== RPS3C (Small ribosomal subunit protein uS3x) in Arabidopsis thaliana ==

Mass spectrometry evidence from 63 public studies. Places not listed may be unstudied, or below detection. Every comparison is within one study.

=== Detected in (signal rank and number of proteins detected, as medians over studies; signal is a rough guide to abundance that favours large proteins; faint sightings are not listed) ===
• embryo — #43 of 1900 (1 study)
• mature pollen — #240 of 3700 (1 study)
• seedling (Arabidopsis thaliana with Actinacidiphila cocklensis) — #270 of 2400 (1 study)
• seedling (Arabidopsis thaliana with Actinacidiphila bryophytorum) — #300 of 2400 (1 study)
• root — #600 of 5700 (6 studies, 83 to 1400)
• seedling — #620 of 3800 (19 studies, middle half 220 to 1100)
• whole plant — #800 of 4600 (5 studies, 760 to 2300)
• seed — #1100 of 7800 (1 study)
• cultured cells — #750 of 3500 (3 studies, 130 to 1500)
• dry seed — #720 of 2800 (1 study)
• shoot — #1300 of 4400 (5 studies, 180 to 1400)
• rosette — #1300 of 4600 (2 studies, 1000 to 1600)
• cell suspension culture — #1500 of 4800 (1 study)
• leaf epidermis (Arabidopsis thaliana with Fusarium graminearum) — #1500 of 3600 (1 study)
• leaf — #1300 of 2600 (11 studies, middle half 1100 to 1400)
• leaf epidermis — #2300 of 3700 (1 study)

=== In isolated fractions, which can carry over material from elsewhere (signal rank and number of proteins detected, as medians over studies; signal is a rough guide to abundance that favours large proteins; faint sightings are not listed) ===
• root, plasma membrane — #100 of 4800 (1 study)
• cell suspension culture, soluble fraction — #190 of 6000 (1 study)
• cotyledon, soluble fraction — #180 of 1800 (1 study)
• inflorescence, nuclei-enriched extract — #470 of 3200 (1 study)
• cultured cells, clathrin-coated vesicles — #620 of 3400 (1 study)
• leaf, membranes — #710 of 2600 (1 study)

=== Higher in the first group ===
• roots of Arabidopsis thaliana seedlings; G. diazotrophicus PAL5 volatiles (21 days) vs no volatiles: 3x (n=3)
• shoots of 14-day-old Arabidopsis thaliana seedlings grown on MS Gelzan plates; proUBQ10::sfGFP-MfnG (OMY-producing) vs wild type: 1.5x (n=3)

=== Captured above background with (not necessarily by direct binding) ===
• oligo(dT) RNA interactome capture pull-downs from leaves of mature Arabidopsis thaliana Col-0 plants; UV crosslinked vs non-crosslinked oligo(dT) capture: 67x (n=4)
• anti-GFP pull-downs from leaves of adult Arabidopsis thaliana plants inoculated with Pseudomonas syringae pv. tomato DC3000 (HopZ1a); YFP-RH3 pull-down vs untransformed control, Pst DC3000 (HopZ1a) inoculated: quantified only in RH3 HopZ1a (n=3)
• immunoprecipitates from total extracts of Arabidopsis thaliana seedlings; RPL18 pull-down vs Col-0 control: quantified only in RPL18 IP (n=2)
• immunoprecipitates from mitochondria-enriched fractions of Arabidopsis thaliana seedlings; RPL18 pull-down vs Col-0 control: quantified only in RPL18 IP (n=2)
• anti-GFP pull-downs from 7-day-old Arabidopsis thaliana seedlings expressing AP-3β-GFP vs anti-GFP pull-downs from 7-day-old Arabidopsis thaliana seedlings expressing GFP; AP-3β-GFP pull-down vs GFP alone: quantified only in AP-3β-GFP (n=2)
• anti-GFP pull-downs from 5-day-old Arabidopsis thaliana seedlings; TML-GFP pull-down vs Col-0 control pull-down: 6.9x (n=3)